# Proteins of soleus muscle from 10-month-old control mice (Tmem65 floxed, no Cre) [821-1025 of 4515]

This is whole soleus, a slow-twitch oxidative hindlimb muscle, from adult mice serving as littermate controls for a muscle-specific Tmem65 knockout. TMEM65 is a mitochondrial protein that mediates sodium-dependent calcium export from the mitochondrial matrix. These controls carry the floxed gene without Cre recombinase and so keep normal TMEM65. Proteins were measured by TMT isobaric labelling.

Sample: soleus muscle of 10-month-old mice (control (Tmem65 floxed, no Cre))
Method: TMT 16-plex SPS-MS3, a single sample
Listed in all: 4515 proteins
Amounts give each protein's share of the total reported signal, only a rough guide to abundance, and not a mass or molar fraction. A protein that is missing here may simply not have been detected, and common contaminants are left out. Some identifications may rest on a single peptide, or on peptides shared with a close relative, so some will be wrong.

| Gene | Accession | Protein | Abundance (%) |
| --- | --- | --- | --- |
| Serpinc1 | P32261 | Antithrombin-III | 0.02 |
| Rpl31 | P62900 | Large ribosomal subunit protein eL31 | 0.02 |
| Ywhab | Q9CQV8 | 14-3-3 protein beta/alpha | 0.02 |
| H1-5 | P43276 | Histone H1.5 | 0.02 |
| Rpl36 | P47964 | Large ribosomal subunit protein eL36 | 0.02 |
| Ppid | Q9CR16 | Peptidyl-prolyl cis-trans isomerase D | 0.02 |
| Armt1 | A6H630 | Damage-control phosphatase ARMT1 | 0.02 |
| Atp6v1a | P50516 | V-type proton ATPase catalytic subunit A | 0.02 |
| Ak3 | Q9WTP7 | GTP:AMP phosphotransferase AK3, mitochondrial | 0.02 |
| Gda | Q9R111 | Guanine deaminase | 0.02 |
| Fbp2 | P70695 | Fructose-1,6-bisphosphatase isozyme 2 | 0.02 |
| Sacm1l | Q9EP69 | Phosphatidylinositol-3-phosphatase SAC1 | 0.02 |
| Ecpas | Q6PDI5 | Proteasome adapter and scaffold protein ECM29 | 0.02 |
| Serpinh1 | P19324 | Serpin H1 | 0.02 |
| Eef1a1 | P10126 | Elongation factor 1-alpha 1 | 0.02 |
| Fermt2 | Q8CIB5 | Fermitin family homolog 2 | 0.02 |
| Akr7a2 | Q8CG76 | Aflatoxin B1 aldehyde reductase member 2 | 0.02 |
| Dstn | Q9R0P5 | Destrin | 0.02 |
| Ehd1 | Q9WVK4 | EH domain-containing protein 1 | 0.02 |
| P03987 | P03987 | Ig gamma-3 chain C region | 0.02 |
| Dctn1 | O08788 | Dynactin subunit 1 | 0.02 |
| Cox5a | P12787 | Cytochrome c oxidase subunit 5A, mitochondrial | 0.02 |
| Eif5a | P63242 | Eukaryotic translation initiation factor 5A-1 | 0.02 |
| As3mt | Q91WU5 | Arsenite methyltransferase | 0.02 |
| Txndc17 | Q9CQM5 | Thioredoxin domain-containing protein 17 | 0.02 |
| Fahd1 | Q8R0F8 | Oxaloacetate tautomerase FAHD1, mitochondrial | 0.02 |
| Mustn1 | Q99JI1 | Musculoskeletal embryonic nuclear protein 1 | 0.02 |
| Csrp1 | P97315 | Cysteine and glycine-rich protein 1 | 0.019 |
| Cavin3 | Q91VJ2 | Caveolae-associated protein 3 | 0.019 |
| Actr3 | Q99JY9 | Actin-related protein 3 | 0.019 |
| Cdk5rap2 | Q8K389 | CDK5 regulatory subunit-associated protein 2 | 0.019 |
| Cab39 | Q06138 | Calcium-binding protein 39 | 0.019 |
| Mpi | Q924M7 | Mannose-6-phosphate isomerase | 0.019 |
| Cbr4 | Q91VT4 | 3-oxoacyl-[acyl-carrier-protein] reductase | 0.019 |
| Nap1l4 | Q78ZA7 | Nucleosome assembly protein 1-like 4 | 0.019 |
| Rpl24 | Q8BP67 | Large ribosomal subunit protein eL24 | 0.019 |
| Rpl14 | Q9CR57 | Large ribosomal subunit protein eL14 | 0.019 |
| Cul2 | Q9D4H8 | Cullin-2 | 0.019 |
| Pitpna | P53810 | Phosphatidylinositol transfer protein alpha isoform | 0.019 |
| Impa1 | O55023 | Inositol monophosphatase 1 | 0.019 |
| Pdlim7 | Q3TJD7 | PDZ and LIM domain protein 7 | 0.019 |
| Spart | Q8R1X6 | Spartin | 0.019 |
| Prmt1 | Q9JIF0 | Protein arginine N-methyltransferase 1 | 0.019 |
| Sugt1 | Q9CX34 | Protein SGT1 homolog | 0.019 |
| Cndp2 | Q9D1A2 | Cytosolic non-specific dipeptidase | 0.019 |
| Dhrs11 | Q3U0B3 | Dehydrogenase/reductase SDR family member 11 | 0.019 |
| Tmx3 | Q8BXZ1 | Protein disulfide-isomerase TMX3 | 0.019 |
| Stom | P54116 | Stomatin | 0.019 |
| Ube2l3 | P68037 | Ubiquitin-conjugating enzyme E2 L3 | 0.019 |
| Cap1 | P40124 | Adenylyl cyclase-associated protein 1 | 0.019 |
| Xpo1 | Q6P5F9 | Exportin-1 | 0.019 |
| Gpx4 | O70325 | Phospholipid hydroperoxide glutathione peroxidase GPX4 | 0.019 |
| Rpl34 | Q9D1R9 | Large ribosomal subunit protein eL34 | 0.019 |
| Ehd4 | Q9EQP2 | EH domain-containing protein 4 | 0.019 |
| Strn3 | Q9ERG2 | Striatin-3 | 0.018 |
| Timm44 | O35857 | Mitochondrial import inner membrane translocase subunit TIM44 | 0.018 |
| Mtx1 | P47802 | Metaxin-1 | 0.018 |
| Map3k20 | Q9ESL4 | Mitogen-activated protein kinase kinase kinase 20 | 0.018 |
| Slirp | Q9D8T7 | SRA stem-loop-interacting RNA-binding protein, mitochondrial | 0.018 |
| Ubxn8 | Q9QZ49 | UBX domain-containing protein 8 | 0.018 |
| Naxd | Q9CZ42 | ATP-dependent (S)-NAD(P)H-hydrate dehydratase | 0.018 |
| Pacsin2 | Q9WVE8 | Protein kinase C and casein kinase substrate in neurons protein 2 | 0.018 |
| Psmc1 | P62192 | 26S proteasome regulatory subunit 4 | 0.018 |
| Pfdn2 | O70591 | Prefoldin subunit 2 | 0.018 |
| Dhx9 | O70133 | ATP-dependent RNA helicase A | 0.018 |
| Me3 | Q8BMF3 | NADP-dependent malic enzyme, mitochondrial | 0.018 |
| Ube2v1 | Q9CZY3 | Ubiquitin-conjugating enzyme E2 variant 1 | 0.018 |
| Aspm | Q8CJ27 | Abnormal spindle-like microcephaly-associated protein homolog | 0.018 |
| Ank1 | Q02357 | Ankyrin-1 | 0.018 |
| Wfs1 | P56695 | Wolframin | 0.018 |
| Prx | O55103 | Periaxin | 0.018 |
| Hnrnpab | Q99020 | Heterogeneous nuclear ribonucleoprotein A/B | 0.018 |
| Aimp1 | P31230 | Aminoacyl tRNA synthase complex-interacting multifunctional protein 1 | 0.018 |
| Adipoq | Q60994 | Adiponectin | 0.018 |
| Ptges2 | Q8BWM0 | Prostaglandin E synthase 2 | 0.018 |
| Ppm1j | Q149T7 | Protein phosphatase 1J | 0.018 |
| Gpd1l | Q3ULJ0 | Glycerol-3-phosphate dehydrogenase 1-like protein | 0.018 |
| Pfn2 | Q9JJV2 | Profilin-2 | 0.018 |
| Hmox2 | O70252 | Heme oxygenase 2 | 0.018 |
| Myoc | O70624 | Myocilin | 0.018 |
| Epb41l2 | O70318 | Band 4.1-like protein 2 | 0.018 |
| Lpl | P11152 | Lipoprotein lipase | 0.017 |
| Rpl21 | O09167 | Large ribosomal subunit protein eL21 | 0.017 |
| Hnrnpd | Q60668 | Heterogeneous nuclear ribonucleoprotein D0 | 0.017 |
| Sdhd | Q9CXV1 | Succinate dehydrogenase [ubiquinone] cytochrome b small subunit, mitochondrial | 0.017 |
| Rab14 | Q91V41 | Ras-related protein Rab-14 | 0.017 |
| Pabpc1 | P29341 | Polyadenylate-binding protein 1 | 0.017 |
| Copb2 | O55029 | Coatomer subunit beta' | 0.017 |
| Dpp8 | Q80YA7 | Dipeptidyl peptidase 8 | 0.017 |
| Pcp4l1 | Q6W8Q3 | Purkinje cell protein 4-like protein 1 | 0.017 |
| Ppp2ca | P63330 | Serine/threonine-protein phosphatase 2A catalytic subunit alpha isoform | 0.017 |
| Camk2b | P28652 | Calcium/calmodulin-dependent protein kinase type II subunit beta | 0.017 |
| Mcl1 | P97287 | Induced myeloid leukemia cell differentiation protein Mcl-1 homolog | 0.017 |
| Eif2a | Q8BJW6 | Eukaryotic translation initiation factor 2A | 0.017 |
| Ptpn11 | P35235 | Tyrosine-protein phosphatase non-receptor type 11 | 0.017 |
| Serpina3k | P07759 | Serine protease inhibitor A3K | 0.017 |
| Pdk4 | O70571 | [Pyruvate dehydrogenase (acetyl-transferring)] kinase isozyme 4, mitochondrial | 0.017 |
| Rps19 | Q9CZX8 | Small ribosomal subunit protein eS19 | 0.017 |
| Apeh | Q8R146 | Acylamino-acid-releasing enzyme | 0.017 |
| Aprt | P08030 | Adenine phosphoribosyltransferase | 0.017 |
| Acad10 | Q8K370 | Acyl-CoA dehydrogenase family member 10 | 0.017 |
| Psmb4 | P99026 | Proteasome subunit beta type-4 | 0.017 |
| Nars1 | Q8BP47 | Asparagine--tRNA ligase, cytoplasmic | 0.017 |
| Cfh | P06909 | Complement factor H | 0.017 |
| Inppl1 | Q6P549 | Phosphatidylinositol 3,4,5-trisphosphate 5-phosphatase 2 | 0.017 |
| Phykpl | Q8R1K4 | 5-phosphohydroxy-L-lysine phospho-lyase | 0.017 |
| Tars1 | Q9D0R2 | Threonine--tRNA ligase 1, cytoplasmic | 0.017 |
| Rab10 | P61027 | Ras-related protein Rab-10 | 0.017 |
| Mecp2 | Q9Z2D6 | Methyl-CpG-binding protein 2 | 0.017 |
| Prkaca | P05132 | cAMP-dependent protein kinase catalytic subunit alpha | 0.017 |
| Cox6a2 | P43023 | Cytochrome c oxidase subunit 6A2, mitochondrial | 0.017 |
| Pgls | Q9CQ60 | 6-phosphogluconolactonase | 0.017 |
| Hnrnpul2 | Q00PI9 | Heterogeneous nuclear ribonucleoprotein U-like protein 2 | 0.017 |
| Rpl27a | P14115 | Large ribosomal subunit protein uL15 | 0.017 |
| Psmb2 | Q9R1P3 | Proteasome subunit beta type-2 | 0.017 |
| Endog | O08600 | Endonuclease G, mitochondrial | 0.017 |
| Lrrc47 | Q505F5 | Leucine-rich repeat-containing protein 47 | 0.017 |
| Hdlbp | Q8VDJ3 | Vigilin | 0.017 |
| Cnrip1 | Q5M8N0 | CB1 cannabinoid receptor-interacting protein 1 | 0.017 |
| Copa | Q8CIE6 | Coatomer subunit alpha | 0.017 |
| Mcee | Q9D1I5 | Methylmalonyl-CoA epimerase, mitochondrial | 0.016 |
| Gsta4 | P24472 | Glutathione S-transferase A4 | 0.016 |
| Ankib1 | Q6ZPS6 | Ankyrin repeat and IBR domain-containing protein 1 | 0.016 |
| Macroh2a1 | Q9QZQ8 | Core histone macro-H2A.1 | 0.016 |
| Apip | Q9WVQ5 | Methylthioribulose-1-phosphate dehydratase | 0.016 |
| Rcn2 | Q8BP92 | Reticulocalbin-2 | 0.016 |
| Hook3 | Q8BUK6 | Protein Hook homolog 3 | 0.016 |
| Mcm8 | Q9CWV1 | DNA helicase MCM8 | 0.016 |
| Q8VE95 | Q8VE95 | UPF0598 protein C8orf82 homolog | 0.016 |
| Blvra | Q9CY64 | Biliverdin reductase A | 0.016 |
| Spag9 | Q58A65 | C-Jun-amino-terminal kinase-interacting protein 4 | 0.016 |
| Sccpdh | Q8R127 | Saccharopine dehydrogenase-like oxidoreductase | 0.016 |
| Hibadh | Q99L13 | 3-hydroxyisobutyrate dehydrogenase, mitochondrial | 0.016 |
| Iqgap1 | Q9JKF1 | Ras GTPase-activating-like protein IQGAP1 | 0.016 |
| Dync1li2 | Q6PDL0 | Cytoplasmic dynein 1 light intermediate chain 2 | 0.016 |
| E0CYV9 | E0CYV9 | Uncharacterized protein C4orf54 homolog | 0.016 |
| L2hgdh | Q91YP0 | L-2-hydroxyglutarate dehydrogenase, mitochondrial | 0.016 |
| Myh3 | P13541 | Myosin-3 | 0.016 |
| Hspb2 | Q99PR8 | Heat shock protein beta-2 | 0.016 |
| Psma5 | Q9Z2U1 | Proteasome subunit alpha type-5 | 0.016 |
| Preb | Q9WUQ2 | Guanine nucleotide-exchange factor SEC12 | 0.016 |
| Tubb4b | P68372 | Tubulin beta-4B chain | 0.016 |
| Sncg | Q9Z0F7 | Gamma-synuclein | 0.016 |
| Rps18 | P62270 | Small ribosomal subunit protein uS13 | 0.016 |
| Dynll2 | Q9D0M5 | Dynein light chain 2, cytoplasmic | 0.016 |
| Arl6ip5 | Q8R5J9 | PRA1 family protein 3 | 0.016 |
| Kyat3 | Q71RI9 | Kynurenine--oxoglutarate transaminase 3 | 0.016 |
| Adh1 | P00329 | Alcohol dehydrogenase 1 | 0.016 |
| Pygb | Q8CI94 | Glycogen phosphorylase, brain form | 0.016 |
| Cops2 | P61202 | COP9 signalosome complex subunit 2 | 0.016 |
| Hnrnpa3 | Q8BG05 | Heterogeneous nuclear ribonucleoprotein A3 | 0.016 |
| Sars1 | P26638 | Serine--tRNA ligase, cytoplasmic | 0.016 |
| Skp1 | Q9WTX5 | S-phase kinase-associated protein 1 | 0.016 |
| Dync1li1 | Q8R1Q8 | Cytoplasmic dynein 1 light intermediate chain 1 | 0.016 |
| Eef1d | P57776 | Elongation factor 1-delta | 0.016 |
| Psmd9 | Q9CR00 | 26S proteasome non-ATPase regulatory subunit 9 | 0.016 |
| Blmh | Q8R016 | Bleomycin hydrolase | 0.016 |
| Myo9a | Q8C170 | Unconventional myosin-IXa | 0.016 |
| Serpinf1 | P97298 | Pigment epithelium-derived factor | 0.016 |
| Anxa7 | Q07076 | Annexin A7 | 0.016 |
| Snx3 | O70492 | Sorting nexin-3 | 0.016 |
| Flot2 | Q60634 | Flotillin-2 | 0.016 |
| Mtatp6 | P00848 | ATP synthase F(0) complex subunit a | 0.015 |
| Septin2 | P42208 | Septin-2 | 0.015 |
| Phf8 | Q80TJ7 | Histone lysine demethylase PHF8 | 0.015 |
| Prxl2a | Q9CYH2 | Peroxiredoxin-like 2A | 0.015 |
| Sgsm3 | Q8VCZ6 | Small G protein signaling modulator 3 | 0.015 |
| Ccdc172 | Q810N9 | Coiled-coil domain-containing protein 172 | 0.015 |
| Snap23 | O09044 | Synaptosomal-associated protein 23 | 0.015 |
| Nono | Q99K48 | Non-POU domain-containing octamer-binding protein | 0.015 |
| Tacc2 | Q9JJG0 | Transforming acidic coiled-coil-containing protein 2 | 0.015 |
| Cand1 | Q6ZQ38 | Cullin-associated NEDD8-dissociated protein 1 | 0.015 |
| Cma1 | P21844 | Chymase | 0.015 |
| Nucks1 | Q80XU3 | Nuclear ubiquitous casein and cyclin-dependent kinase substrate 1 | 0.015 |
| Suox | Q8R086 | Sulfite oxidase, mitochondrial | 0.015 |
| Xdh | Q00519 | Xanthine dehydrogenase/oxidase | 0.015 |
| Ncaph | Q8C156 | Condensin complex subunit 2 | 0.015 |
| Pmm2 | Q9Z2M7 | Phosphomannomutase 2 | 0.015 |
| Mcur1 | Q9CXD6 | Mitochondrial calcium uniporter regulator 1 | 0.015 |
| Abcb7 | Q61102 | Iron-sulfur clusters transporter ABCB7, mitochondrial | 0.015 |
| Pfn1 | P62962 | Profilin-1 | 0.015 |
| Ube2m | P61082 | NEDD8-conjugating enzyme Ubc12 | 0.015 |
| Mcat | Q8R3F5 | Malonyl-CoA-acyl carrier protein transacylase, mitochondrial | 0.015 |
| Col5a2 | Q3U962 | Collagen alpha-2(V) chain | 0.015 |
| Dffa | O54786 | DNA fragmentation factor subunit alpha | 0.015 |
| Psmd7 | P26516 | 26S proteasome non-ATPase regulatory subunit 7 | 0.015 |
| Esd | Q9R0P3 | S-formylglutathione hydrolase | 0.015 |
| Sec31a | Q3UPL0 | Protein transport protein Sec31A | 0.015 |
| Phka1 | P18826 | Phosphorylase b kinase regulatory subunit alpha, skeletal muscle isoform | 0.015 |
| Jup | Q02257 | Junction plakoglobin | 0.015 |
| Ssb | P32067 | Lupus La protein homolog | 0.015 |
| Eif3l | Q8QZY1 | Eukaryotic translation initiation factor 3 subunit L | 0.015 |
| Pias2 | Q8C5D8 | E3 SUMO-protein ligase PIAS2 | 0.015 |
| Vars1 | Q9Z1Q9 | Valine--tRNA ligase | 0.015 |
| Serpinb11 | Q9CQV3 | Serpin B11 | 0.015 |
| Rab1a | P62821 | Ras-related protein Rab-1A | 0.015 |
| Erp44 | Q9D1Q6 | Endoplasmic reticulum resident protein 44 | 0.015 |
| Timm13 | P62075 | Mitochondrial import inner membrane translocase subunit Tim13 | 0.015 |
| Hmgn2 | P09602 | Non-histone chromosomal protein HMG-17 | 0.015 |
| Tars2 | Q3UQ84 | Threonine--tRNA ligase, mitochondrial | 0.015 |
| Gsr | P47791 | Glutathione reductase, mitochondrial | 0.015 |
| Cfb | P04186 | Complement factor B | 0.015 |
| Micos10 | Q7TNS2 | MICOS complex subunit Mic10 | 0.015 |
| Gpx3 | P46412 | Glutathione peroxidase 3 | 0.015 |
| Rtn2 | O70622 | Reticulon-2 | 0.015 |